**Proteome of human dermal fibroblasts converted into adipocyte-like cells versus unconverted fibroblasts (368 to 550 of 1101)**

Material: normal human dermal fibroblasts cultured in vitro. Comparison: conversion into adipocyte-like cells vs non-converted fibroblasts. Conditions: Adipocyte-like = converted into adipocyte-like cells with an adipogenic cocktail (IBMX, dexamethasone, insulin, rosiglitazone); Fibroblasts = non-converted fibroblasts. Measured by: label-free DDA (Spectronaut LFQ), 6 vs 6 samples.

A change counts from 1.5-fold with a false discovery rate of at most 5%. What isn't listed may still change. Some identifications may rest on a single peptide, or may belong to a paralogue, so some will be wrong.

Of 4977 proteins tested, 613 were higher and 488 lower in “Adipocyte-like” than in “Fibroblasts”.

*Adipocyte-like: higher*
- CLCN3 – H(+)/Cl(-) exchange transporter 3 [P51790]	4.7-fold, 6/6 agree, q=0.01
- UQCRFS1 – Cytochrome b-c1 complex subunit Rieske, mitochondrial [P47985]	4.7-fold, 5/6 agree, q=0.04
- CD9 – CD9 antigen [P21926]	4.6-fold, 6/6 agree, q=0.0007
- PMM1 – Phosphomannomutase 1 [Q92871]	4.6-fold, 5/5 agree, q=0.05
- AKR1C2 – Aldo-keto reductase family 1 member C2 [P52895]	4.5-fold, 6/6 agree, q=3e-06
- TGFB1 – Transforming growth factor beta-1 proprotein [P01137]	4.5-fold, 6/6 agree, q=0.005
- ISCA2 – Iron-sulfur cluster assembly 2 homolog, mitochondrial [Q86U28]	4.5-fold, 6/6 agree, q=0.05
- C1QTNF5 – Complement C1q tumor necrosis factor-related protein 5 [Q9BXJ0]	4.4-fold, 6/6 agree, q=0.0007
- ACVRL1 – Activin receptor type-1-like [P37023]	4.4-fold, 6/6 agree, q=0.03
- ACSL4 – Long-chain-fatty-acid--CoA ligase 4 [O60488]	4.4-fold, 6/6 agree, q=8e-07
- NAPRT – Nicotinate phosphoribosyltransferase [Q6XQN6]	4.3-fold, 6/6 agree, q=0.007
- DHTKD1 – 2-oxoadipate dehydrogenase complex component E1 [Q96HY7]	4.3-fold, 6/6 agree, q=0.002
- GDAP2 – Ganglioside-induced differentiation-associated protein 2 [Q9NXN4]	4.2-fold, 6/6 agree, q=0.03
- NUP98 – Nuclear pore complex protein Nup98-Nup96 [P52948]	4.1-fold, 6/6 agree, q=0.003
- TIMP3 – Metalloproteinase inhibitor 3 [P35625]	4.1-fold, 6/6 agree, q=0.008
- LIPA – Lysosomal acid lipase/cholesteryl ester hydrolase [P38571]	4-fold, 6/6 agree, q=0.0008
- ITM2C – Integral membrane protein 2C [Q9NQX7]	4-fold, 6/6 agree, q=0.0005
- FAM234A – Protein FAM234A [Q9H0X4]	4-fold, 6/6 agree, q=0.02
- LHPP – Phospholysine phosphohistidine inorganic pyrophosphate phosphatase [Q9H008]	4-fold, 6/6 agree, q=0.0002
- MACROD1 – ADP-ribose glycohydrolase MACROD1 [Q9BQ69]	4-fold, 6/6 agree, q=0.0008
- IFNGR1 – Interferon gamma receptor 1 [P15260]	3.9-fold, 6/6 agree, q=0.007
- TSPAN9 – Tetraspanin-9 [O75954]	3.9-fold, 6/6 agree, q=0.01
- AOX1 – Aldehyde oxidase [Q06278]	3.9-fold, 6/6 agree, q=0.03
- SLC30A9 – Proton-coupled zinc antiporter SLC30A9, mitochondrial [Q6PML9]	3.9-fold, 6/6 agree, q=0.006
- CDKN2A – Cyclin-dependent kinase inhibitor 2A [P42771]	3.9-fold, 6/6 agree, q=2e-05
- AKR1C1 – Aldo-keto reductase family 1 member C1 [Q04828]	3.9-fold, 6/6 agree, q=2e-06
- GOLPH3L – Golgi phosphoprotein 3-like [Q9H4A5]	3.8-fold, 6/6 agree, q=0.05
- WIPF2 – WAS/WASL-interacting protein family member 2 [Q8TF74]	3.8-fold, 6/6 agree, q=0.04
- PABPC1 – Polyadenylate-binding protein 1 [P11940]	3.8-fold, 5/6 agree, q=0.03
- APP – Amyloid-beta precursor protein [P05067]	3.7-fold, 6/6 agree, q=1e-06
- TGFBR3 – Transforming growth factor beta receptor type 3 [Q03167]	3.7-fold, 6/6 agree, q=0.007
- TIMP1 – Metalloproteinase inhibitor 1 [P01033]	3.7-fold, 6/6 agree, q=0.0007
- RNF13 – E3 ubiquitin-protein ligase RNF13 [O43567]	3.7-fold, 6/6 agree, q=0.0004
- ENOSF1 – Mitochondrial enolase superfamily member 1 [Q7L5Y1]	3.7-fold, 6/6 agree, q=0.03
- PODN – Podocan [Q7Z5L7]	3.6-fold, 6/6 agree, q=0.03
- CRISPLD2 – Cysteine-rich secretory protein LCCL domain-containing 2 [Q9H0B8]	3.6-fold, 6/6 agree, q=0.008
- USP7 – Ubiquitin carboxyl-terminal hydrolase 7 [Q93009]	3.6-fold, 6/6 agree, q=0.02
- APOD – Apolipoprotein D [P05090]	3.6-fold, 6/6 agree, q=1e-07
- FCGRT – IgG receptor FcRn large subunit p51 [P55899]	3.5-fold, 6/6 agree, q=0.003
- DHCR24 – Delta(24)-sterol reductase [Q15392]	3.5-fold, 6/6 agree, q=3e-06
- MME – Neprilysin [P08473]	3.5-fold, 6/6 agree, q=3e-08
- STX17 – Syntaxin-17 [P56962]	3.5-fold, 5/5 agree, q=0.02
- MRPL47 – Large ribosomal subunit protein uL29m [Q9HD33]	3.5-fold, 6/6 agree, q=0.01
- PACS2 – Phosphofurin acidic cluster sorting protein 2 [Q86VP3]	3.5-fold, 5/5 agree, q=0.02
- GSK3A – Glycogen synthase kinase-3 alpha [P49840]	3.5-fold, 6/6 agree, q=0.03
- SLC17A5 – Sialin [Q9NRA2]	3.5-fold, 6/6 agree, q=4e-08
- AACS – Acetoacetyl-CoA synthetase [Q86V21]	3.5-fold, 6/6 agree, q=0.03
- RGN – Regucalcin [Q15493]	3.5-fold, 6/6 agree, q=0.006
- CRYZ – Quinone oxidoreductase [Q08257]	3.5-fold, 6/6 agree, q=0.003
- MPC2 – Mitochondrial pyruvate carrier 2 [O95563]	3.5-fold, 6/6 agree, q=0.004
- LRRC40 – Leucine-rich repeat-containing protein 40 [Q9H9A6]	3.4-fold, 6/6 agree, q=0.04
- SLC7A14 – Solute carrier family 7 member 14 [Q8TBB6]	3.4-fold, 6/6 agree, q=0.03
- PAICS – Bifunctional phosphoribosylaminoimidazole carboxylase/phosphoribosylaminoimidazole succinocarboxamide synthetase [P22234]	3.4-fold, 6/6 agree, q=0.001
- NDUFB10 – NADH dehydrogenase [ubiquinone] 1 beta subcomplex subunit 10 [O96000]	3.4-fold, 6/6 agree, q=0.01
- COASY – Bifunctional coenzyme A synthase [Q13057]	3.4-fold, 6/6 agree, q=0.03
- RRAGB/RRAGA – Ras-related GTP-binding protein B [Q5VZM2]	3.3-fold, 6/6 agree, q=0.008
- STAT2 – Signal transducer and activator of transcription 2 [P52630]	3.3-fold, 6/6 agree, q=0.006
- RNF14 – E3 ubiquitin-protein ligase RNF14 [Q9UBS8]	3.3-fold, 5/5 agree, q=0.01
- ISOC2 – Isochorismatase domain-containing protein 2 [Q96AB3]	3.3-fold, 6/6 agree, q=0.02
- AKR1C3 – Aldo-keto reductase family 1 member C3 [P42330]	3.3-fold, 6/6 agree, q=0.0002
- SYPL1 – Synaptophysin-like protein 1 [Q16563]	3.3-fold, 6/6 agree, q=0.0001
- DCXR – L-xylulose reductase [Q7Z4W1]	3.3-fold, 6/6 agree, q=0.004
- COL2A1 – Collagen alpha-1(II) chain [P02458]	3.2-fold, 6/6 agree, q=3e-05
- TIMMDC1 – Complex I assembly factor TIMMDC1, mitochondrial [Q9NPL8]	3.2-fold, 6/6 agree, q=0.01
- SUN1 – SUN domain-containing protein 1 [O94901]	3.2-fold, 6/6 agree, q=0.02
- SHMT1 – Serine hydroxymethyltransferase, cytosolic [P34896]	3.2-fold, 6/6 agree, q=0.03
- LTA4H – Leukotriene A-4 hydrolase [P09960]	3.2-fold, 6/6 agree, q=0.0001
- CRABP2 – Cellular retinoic acid-binding protein 2 [P29373]	3.2-fold, 6/6 agree, q=6e-08
- PDHX – Pyruvate dehydrogenase protein X component, mitochondrial [O00330]	3.1-fold, 6/6 agree, q=0.001
- ILKAP – Integrin-linked kinase-associated serine/threonine phosphatase 2C [Q9H0C8]	3.1-fold, 6/6 agree, q=3e-05
- NDUFA3 – NADH dehydrogenase [ubiquinone] 1 alpha subcomplex subunit 3 [O95167]	3.1-fold, 6/6 agree, q=0.02
- MROH1 – Maestro heat-like repeat-containing protein family member 1 [Q8NDA8]	3.1-fold, 6/6 agree, q=0.02
- APOE – Apolipoprotein E [P02649]	3.1-fold, 6/6 agree, q=2e-05
- NDUFS6 – NADH dehydrogenase [ubiquinone] iron-sulfur protein 6, mitochondrial [O75380]	3-fold, 6/6 agree, q=0.0003
- SAMHD1 – Deoxynucleoside triphosphate triphosphohydrolase SAMHD1 [Q9Y3Z3]	3-fold, 6/6 agree, q=0.003
- GALNS – N-acetylgalactosamine-6-sulfatase [P34059]	3-fold, 6/6 agree, q=0.007
- TTC38 – Tetratricopeptide repeat protein 38 [Q5R3I4]	3-fold, 6/6 agree, q=0.03
- ADI1 – Acireductone dioxygenase [Q9BV57]	3-fold, 5/6 agree, q=0.03
- PLEKHB2 – Pleckstrin homology domain-containing family B member 2 [Q96CS7]	3-fold, 6/6 agree, q=0.001
- CHMP4A – Charged multivesicular body protein 4a [Q9BY43]	3-fold, 6/6 agree, q=0.02
- QPRT – Nicotinate-nucleotide pyrophosphorylase [carboxylating] [Q15274]	3-fold, 6/6 agree, q=2e-05
- PRCP – Lysosomal Pro-X carboxypeptidase [P42785]	3-fold, 6/6 agree, q=0.0004
- EBP – 3-beta-hydroxysteroid-Delta(8),Delta(7)-isomerase [Q15125]	3-fold, 6/6 agree, q=6e-06
- TIMM50 – Mitochondrial import inner membrane translocase subunit TIM50 [Q3ZCQ8]	2.9-fold, 6/6 agree, q=0.006
- AIFM2 – Ferroptosis suppressor protein 1 [Q9BRQ8]	2.9-fold, 6/6 agree, q=0.04
- ITFG1 – T-cell immunomodulatory protein [Q8TB96]	2.9-fold, 6/6 agree, q=0.0009
- XPO7 – Exportin-7 [Q9UIA9]	2.9-fold, 5/6 agree, q=0.01
- ARL2 – ADP-ribosylation factor-like protein 2 [P36404]	2.9-fold, 6/6 agree, q=0.002
- MVD – Diphosphomevalonate decarboxylase [P53602]	2.9-fold, 6/6 agree, q=0.0009
- DCLK1 – Serine/threonine-protein kinase DCLK1 [O15075]	2.9-fold, 6/6 agree, q=0.0003
- NAXE – NAD(P)H-hydrate epimerase [Q8NCW5]	2.9-fold, 6/6 agree, q=0.02
- GSDME – Gasdermin-E [O60443]	2.9-fold, 6/6 agree, q=6e-06

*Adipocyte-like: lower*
- NUP85 – Nuclear pore complex protein Nup85 [Q9BW27]	4-fold, 6/6 agree, q=0.03
- PCMTD1 – Protein-L-isoaspartate O-methyltransferase domain-containing protein 1 [Q96MG8]	4-fold, 6/6 agree, q=0.01
- NFASC – Neurofascin [O94856]	4-fold, 6/6 agree, q=0.02
- LUZP1 – Leucine zipper protein 1 [Q86V48]	3.9-fold, 6/6 agree, q=0.01
- HSPG2 – Basement membrane-specific heparan sulfate proteoglycan core protein [P98160]	3.9-fold, 6/6 agree, q=0.01
- ALPL – Alkaline phosphatase, tissue-nonspecific isozyme [P05186]	3.9-fold, 6/6 agree, q=0.002
- COPS8 – COP9 signalosome complex subunit 8 [Q99627]	3.9-fold, 6/6 agree, q=0.04
- EPB41L2 – Erythrocyte membrane protein band 4.1 like 2 [A0A994J5B1]	3.9-fold, 6/6 agree, q=0.004
- TUBGCP2 – Gamma-tubulin complex component 2 [Q9BSJ2]	3.9-fold, 6/6 agree, q=0.009
- AGA – N(4)-(beta-N-acetylglucosaminyl)-L-asparaginase [P20933]	3.9-fold, 6/6 agree, q=0.004
- RASSF2 – Ras association domain-containing protein 2 [P50749]	3.9-fold, 6/6 agree, q=0.03
- PDLIM1 – PDZ and LIM domain protein 1 [O00151]	3.8-fold, 6/6 agree, q=8e-07
- C1GALT1 – Glycoprotein-N-acetylgalactosamine 3-beta-galactosyltransferase 1 [Q9NS00]	3.8-fold, 5/5 agree, q=0.007
- AKT1S1 – Proline-rich AKT1 substrate 1 [Q96B36]	3.8-fold, 6/6 agree, q=0.0001
- FLRT2 – Leucine-rich repeat transmembrane protein FLRT2 [O43155]	3.8-fold, 6/6 agree, q=0.02
- EFEMP2 – EGF-containing fibulin-like extracellular matrix protein 2 [O95967]	3.6-fold, 6/6 agree, q=0.03
- NCEH1 – Neutral cholesterol ester hydrolase 1 [Q6PIU2]	3.6-fold, 6/6 agree, q=0.0004
- COL5A1 – Collagen alpha-1(V) chain [P20908]	3.6-fold, 6/6 agree, q=0.03
- RTF1 – RNA polymerase-associated protein RTF1 homolog [Q92541]	3.5-fold, 6/6 agree, q=0.001
- NMES1 – Normal mucosa of esophagus-specific gene 1 protein [Q9C002]	3.5-fold, 5/5 agree, q=0.03
- MCM7 – DNA replication licensing factor MCM7 [P33993]	3.5-fold, 2/2 agree, q=0.03
- MXRA5 – Matrix-remodeling-associated protein 5 [Q9NR99]	3.5-fold, 6/6 agree, q=0.002
- PPIA – Peptidyl-prolyl cis-trans isomerase A [P62937]	3.5-fold, 6/6 agree, q=5e-05
- EPN2 – Epsin-2 [O95208]	3.5-fold, 6/6 agree, q=0.02
- ARHGEF2 – Rho guanine nucleotide exchange factor 2 [Q92974]	3.5-fold, 6/6 agree, q=0.006
- PRPS1 – Ribose-phosphate pyrophosphokinase 1 [P60891]	3.5-fold, 6/6 agree, q=5e-07
- TPM1 – Tropomyosin alpha-1 chain [P09493]	3.4-fold, 6/6 agree, q=7e-06
- PUM1 – Pumilio homolog 1 [Q14671]	3.4-fold, 6/6 agree, q=0.04
- MAP4K5 – Mitogen-activated protein kinase kinase kinase kinase 5 [Q9Y4K4]	3.4-fold, 6/6 agree, q=0.04
- PPT1 – Palmitoyl-protein thioesterase 1 [P50897]	3.4-fold, 5/6 agree, q=0.04
- STEAP3 – Metalloreductase STEAP3 [Q658P3]	3.3-fold, 6/6 agree, q=0.0008
- CSRP2 – Cysteine and glycine-rich protein 2 [Q16527]	3.3-fold, 6/6 agree, q=2e-07
- RCOR3 – REST corepressor 3 [Q9P2K3]	3.2-fold, 5/5 agree, q=0.008
- COL12A1 – Collagen alpha-1(XII) chain [Q99715]	3.2-fold, 6/6 agree, q=0.0004
- NQO1 – NAD(P)H dehydrogenase [quinone] 1 [P15559]	3.2-fold, 6/6 agree, q=8e-07
- HMGB2 – High mobility group protein B2 [P26583]	3.2-fold, 5/6 agree, q=0.01
- ARMC9 – LisH domain-containing protein ARMC9 [Q7Z3E5]	3.2-fold, 6/6 agree, q=0.001
- RBM39 – RNA-binding protein 39 [Q14498]	3.1-fold, 5/6 agree, q=0.01
- HEXB – Beta-hexosaminidase subunit beta [P07686]	3.1-fold, 6/6 agree, q=0.008
- GLT8D2 – Glycosyltransferase 8 domain-containing protein 2 [Q9H1C3]	3.1-fold, 4/4 agree, q=0.002
- H1-5 – Histone H1.5 [P16401]	3.1-fold, 6/6 agree, q=0.0003
- SLC16A2 – Monocarboxylate transporter 8 [P36021]	3.1-fold, 6/6 agree, q=0.007
- TRIR – Telomerase RNA component interacting RNase [Q9BQ61]	3.1-fold, 6/6 agree, q=0.004
- GDF15 – Growth/differentiation factor 15 [Q99988]	3.1-fold, 6/6 agree, q=0.01
- ACBD5 – Acyl-CoA-binding domain-containing protein 5 [Q5T8D3]	3.1-fold, 6/6 agree, q=0.002
- EIF4A3 – Eukaryotic initiation factor 4A-III [P38919]	3.1-fold, 6/6 agree, q=0.001
- CRK – Adapter molecule crk [P46108]	3.1-fold, 6/6 agree, q=0.004
- DSP – Desmoplakin [P15924]	3.1-fold, 6/6 agree, q=0.03
- IPO4 – Importin-4 [Q8TEX9]	3.1-fold, 6/6 agree, q=0.04
- JPT1 – Jupiter microtubule associated homolog 1 [Q9UK76]	3.1-fold, 6/6 agree, q=0.0003
- TBL3 – Transducin beta-like protein 3 [Q12788]	3-fold, 6/6 agree, q=0.02
- PDLIM2 – PDZ and LIM domain protein 2 [Q96JY6]	3-fold, 6/6 agree, q=0.004
- RNMT – mRNA cap guanine-N(7) methyltransferase [O43148]	3-fold, 5/5 agree, q=0.04
- FN1 – Fibronectin [P02751]	3-fold, 6/6 agree, q=3e-06
- TPM2 – Tropomyosin beta chain [P07951]	3-fold, 6/6 agree, q=2e-05
- EZR – Ezrin [P15311]	2.9-fold, 5/6 agree, q=0.004
- TNPO3 – Transportin-3 [Q9Y5L0]	2.9-fold, 6/6 agree, q=0.03
- SLC16A3 – Monocarboxylate transporter 4 [O15427]	2.9-fold, 6/6 agree, q=9e-05
- CCDC9B – Coiled-coil domain-containing protein 9B [Q6ZUT6]	2.9-fold, 4/4 agree, q=0.02
- SRP19 – Signal recognition particle 19 kDa protein [P09132]	2.9-fold, 6/6 agree, q=0.03
- C1GALT1C1 – C1GALT1-specific chaperone 1 [Q96EU7]	2.9-fold, 6/6 agree, q=0.02
- MSRB3 – Methionine-R-sulfoxide reductase B3 [Q8IXL7]	2.8-fold, 6/6 agree, q=0.005
- TRIM5 – Tripartite motif-containing protein 5 [Q9C035]	2.8-fold, 6/6 agree, q=0.05
- QSOX1 – Sulfhydryl oxidase 1 [O00391]	2.8-fold, 5/5 agree, q=0.03
- MYBBP1A – Myb-binding protein 1A [Q9BQG0]	2.8-fold, 5/6 agree, q=0.03
- MYO1B – Unconventional myosin-Ib [O43795]	2.8-fold, 6/6 agree, q=2e-05
- SUN2 – SUN domain-containing protein 2 [Q9UH99]	2.8-fold, 6/6 agree, q=0.01
- RBM3 – RNA-binding protein 3 [P98179]	2.7-fold, 6/6 agree, q=0.0009
- CSTF2 – Cleavage stimulation factor subunit 2 [P33240]	2.7-fold, 6/6 agree, q=0.01
- FAM180A – Protein FAM180A [Q6UWF9]	2.7-fold, 5/5 agree, q=0.007
- TRPV2 – Transient receptor potential cation channel subfamily V member 2 [Q9Y5S1]	2.7-fold, 6/6 agree, q=0.04
- NUDC – Nuclear migration protein nudC [Q9Y266]	2.7-fold, 6/6 agree, q=0.0004
- LMCD1 – LIM and cysteine-rich domains protein 1 [Q9NZU5]	2.7-fold, 6/6 agree, q=0.005
- CDIPT – CDP-diacylglycerol--inositol 3-phosphatidyltransferase [O14735]	2.6-fold, 6/6 agree, q=0.02
- TPMT – Thiopurine S-methyltransferase [P51580]	2.6-fold, 6/6 agree, q=0.02
- GGH – Gamma-glutamyl hydrolase [Q92820]	2.6-fold, 6/6 agree, q=0.0002
- RCC2 – Protein RCC2 [Q9P258]	2.6-fold, 6/6 agree, q=0.003
- ITGA11 – Integrin alpha-11 [Q9UKX5]	2.6-fold, 6/6 agree, q=0.0002
- KPNA2 – Importin subunit alpha-1 [P52292]	2.6-fold, 6/6 agree, q=0.03
- HIP1 – Huntingtin-interacting protein 1 [O00291]	2.6-fold, 6/6 agree, q=7e-05
- MTMR9 – Myotubularin-related protein 9 [Q96QG7]	2.6-fold, 6/6 agree, q=0.03
- ALDH1A3 – Retinaldehyde dehydrogenase 3 [P47895]	2.6-fold, 6/6 agree, q=0.003
- LPXN – Leupaxin [O60711]	2.6-fold, 6/6 agree, q=0.001
- ISG15 – Ubiquitin-like protein ISG15 [P05161]	2.6-fold, 6/6 agree, q=0.002
- UTP15 – U3 small nucleolar RNA-associated protein 15 homolog [Q8TED0]	2.6-fold, 6/6 agree, q=0.02
- ARL2BP – ADP-ribosylation factor-like protein 2-binding protein [Q9Y2Y0]	2.6-fold, 6/6 agree, q=0.006
- MSRA – Mitochondrial peptide methionine sulfoxide reductase [Q9UJ68]	2.6-fold, 6/6 agree, q=0.003
- IQGAP2 – Ras GTPase-activating-like protein IQGAP2 [Q13576]	2.5-fold, 6/6 agree, q=0.008
- TRIM3 – Tripartite motif-containing protein 3 [O75382]	2.5-fold, 6/6 agree, q=0.04
- NIPSNAP2 – Protein NipSnap homolog 2 [O75323]	2.5-fold, 6/6 agree, q=0.0001
- TP53I3 – Quinone oxidoreductase PIG3 [Q53FA7]	2.5-fold, 6/6 agree, q=1e-05